PACS2 – Uncharacterized protein in Gallus gallus [A0A1D5P2R0]

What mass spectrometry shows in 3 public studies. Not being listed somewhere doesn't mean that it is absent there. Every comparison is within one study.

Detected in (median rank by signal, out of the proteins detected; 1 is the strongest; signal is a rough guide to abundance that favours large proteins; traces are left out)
- brain | no. 1400 of 6300 (1 study)
- chondrogenic micromass culture | no. 2600 of 5900 (1 study)
- midbrain | no. 3000 of 5800 (1 study)